== Sus scrofa RUFY1 RUN and FYVE domain containing 1 ==

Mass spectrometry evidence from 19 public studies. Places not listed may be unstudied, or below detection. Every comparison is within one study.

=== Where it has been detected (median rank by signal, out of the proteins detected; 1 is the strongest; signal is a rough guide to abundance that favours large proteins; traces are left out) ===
endometrium: rank 1000 of 5100 (1 study)
granulosa cells: rank 950 of 4300 (1 study)
pituitary gland: rank 1500 of 6400 (1 study)
kidney: rank 1100 of 3300 (1 study)
lung: rank 1100 of 2800 (2 studies, 470 to 1700)
pancreatic ductal organoids: rank 2000 of 8300 (1 study)
peripheral blood mononuclear cells: rank 1400 of 2800 (1 study)
pancreas: rank 2200 of 6500 (2 studies, 2100 to 2300)
right ventricle: rank 1900 of 5000 (1 study)
right atrium: rank 2000 of 5200 (1 study)
left atrium: rank 2100 of 5200 (1 study)
left ventricle: rank 2000 of 5000 (1 study)
liver: rank 2200 of 5600 (1 study)
lung: rank 2300 of 6100 (1 study)
lung lower lobe: rank 1900 of 3200 (1 study)
airway leukocytes: rank 1700 of 2400 (1 study)
lung upper lobe: rank 1900 of 2900 (1 study)
proximal colon: rank 2100 of 3500 (1 study)
anterior pituitary cells: rank 3000 of 6400 (1 study)
ileum: rank 2200 of 3300 (1 study)
heart left ventricle: rank 2400 of 3500 (1 study)
caudate nucleus: rank 3100 of 5100 (1 study)
cerebral cortex: rank 3200 of 4600 (1 study)